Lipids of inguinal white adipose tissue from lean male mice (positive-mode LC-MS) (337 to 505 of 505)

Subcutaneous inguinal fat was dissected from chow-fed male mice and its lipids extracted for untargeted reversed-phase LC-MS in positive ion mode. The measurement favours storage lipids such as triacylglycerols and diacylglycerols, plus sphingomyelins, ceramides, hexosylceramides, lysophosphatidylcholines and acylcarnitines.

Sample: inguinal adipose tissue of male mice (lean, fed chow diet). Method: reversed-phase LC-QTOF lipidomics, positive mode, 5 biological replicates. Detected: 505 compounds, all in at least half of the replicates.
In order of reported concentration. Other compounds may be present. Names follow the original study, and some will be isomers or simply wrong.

- TG 45:0
- TG 64:9
- TG 42:0
- SM 18:0;O2/16:0
- TG 45:7
- DG 14:1_18:2
- Cer 18:1;O2/24:1
- LPC 18:1
- HexCer 18:1;O2/22:0;O
- DG 14:0_16:1
- DG 14:0_16:0
- TG 62:0
- HexCer 18:1;O2/22:0
- TG 64:8
- TG 68:5
- TG 66:5
- DG 17:0_18:1
- DG 37:2
- TG 67:3
- TG 66:2
- DG 18:2_19:0
- DG 39:3
- DG 19:1_18:2
- Cer 18:1;O2/16:0
- DG 35:2
- DG 38:4
- DG 37:3
- TG 67:4
- DG 18:2_22:6
- Cer 18:1;O2/24:2 or Cer 18:2;O2/24:1
- SM 36:2;O2
- Cer 18:2;O2/24:0
- TG 65:1
- TG 65:5
- DG 18:1_22:5
- Cer 18:1;O2/24:0
- TG 68:2
- SM 40:2;O2
- DG 48:1
- DG 18:1_22:4
- TG 66:6
- SM 18:0;O2/24:1
- SM 18:1;O2/21:0
- DG 35:3
- DG 39:2
- HexCer 18:0;O2/24:0
- DG 42:11
- LPC 20:4
- HexCer 18:1;O2/23:0
- DG 39:4
- DG 37:4
- TG 68:3
- Cer 18:1;O2/22:0
- TG 67:5
- DG 37:1
- DG 38:1
- DG 40:3
- SM 18:0;O2/22:0
- HexCer 18:1;O2/20:0;O
- DG 40:2
- DG 40:6
- HexCer 18:1;O2/20:0
- DG 12:0_18:2
- DG 33:4
- Cer 18:1;O2/23:0
- SM 41:2;O2
- DG 35:1
- Cer 18:1;O2/18:0
- HexCer 18:1;O2/18:0
- DG 42:3
- DG 41:3
- SM 34:2;O2
- HexCer 18:0;O2/22:0
- DG 40:7
- DG 48:2
- TG 67:2
- TG 68:4
- TG 69:5
- DG 34:4
- DG 38:7
- SM 18:0;O2/18:0
- DG 38:2
- Cer 18:2;O2/22:0 or Cer 18:1;O2/22:1
- SM 33:1;O2
- DG 33:1
- SM 18:0;O2/24:0
- DG 34:5
- HexCer 18:0;O2/24:1
- DG 36:5
- DG 42:7
- DG 42:2
- DG 42:8
- Cer 18:2;O2/23:0
- DG 34:3
- SM 18:1;O2/17:0
- DG 28:1
- DG 33:3
- Cer 18:0;O2/16:0
- DG 42:4
- DG 36:3
- DG 40:4
- DG 31:0
- DG 31:1
- DG 41:2
- SM 18:0;O2/20:0
- LPC 16:1
- DG 33:0
- Cer 18:1;O2/20:0
- DG 42:6
- LPC 22:6
- DG 36:4
- DG 35:0
- CAR 16:0
- Cer 18:0;O2/24:1
- DG 36:6
- LPC 19:0
- DG 32:4
- CAR 18:1
- HexCer 18:0;O2/20:0
- DG 40:5
- LPC 15:0
- DG 33:2
- SM 43:2;O2
- DG 39:1
- DG 37:5
- LPC 20:0
- Cer 18:2;O2/18:0
- LPC 17:0
- DG 28:2
- LPC 24:0
- CE 15:1
- DG 43:3
- Cer 18:2;O2/20:0
- LPC 20:1
- LPC 20:3
- HexCer 18:0;O2/18:0
- CAR 18:2
- Cer 18:0;O2/22:0
- Cer 18:0;O2/24:0
- LPC 15:1
- SM 32:1;O2
- Cer 18:2;O2/16:0
- HexCer 18:1;O2/16:0
- DG 43:2
- SM 44:3;O2
- SM 44:2;O2
- Cer 18:2;O2/24:2
- Cer 18:0;O2/23:0
- CAR 16:1
- CAR 18:0
- Cer 18:0;O2/20:0
- Cer 18:0;O2/18:0
- DG 42:1
- CE 20:4
- CAR 14:0
- Cer 18:1;O2/17:0
- CAR 14:1
- CAR 18:0;OH
- Cer 18:1;O2/14:0
- Cer 18:0;O2/18:1
- SPB 18:1;O2
- HexCer 18:0;O2/16:0
- SPB 18:0;O2
- CAR 18:1;OH
- CAR 20:1
- CAR 16:0;OH
- HexCer 18:0;O2/17:0
- SM 32:0;O2
- CAR 20:2